# Schizosaccharomyces pombe Small COPII coat GTPase sar1 (sar1)

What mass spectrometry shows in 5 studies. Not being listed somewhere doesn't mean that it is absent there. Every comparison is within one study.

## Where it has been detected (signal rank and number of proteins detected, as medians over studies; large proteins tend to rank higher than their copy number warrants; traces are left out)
- cultured cells: #380 of 2400 (3 studies, 300 to 380)

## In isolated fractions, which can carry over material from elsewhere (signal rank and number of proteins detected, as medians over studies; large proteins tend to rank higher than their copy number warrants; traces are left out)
- cultured cells, culture medium: #600 of 2800 (1 study)

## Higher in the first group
- fission yeast p41-nmt1:slp1 cells grown in EMM | thiamine (4 h, slp1 repression) vs 0 h | 1.6x (n=4)
- fission yeast p41-nmt1:slp1 cells grown in EMM | thiamine (5 h, slp1 repression) vs 0 h | 1.6x (n=4)
- fission yeast p41-nmt1:slp1 cells grown in EMM | thiamine (6 h, slp1 repression) vs 0 h | 1.7x (n=4)

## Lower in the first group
- Schizosaccharomyces pombe whole-cell lysates | phosphate-free medium for 24 h vs before starvation | 1.5x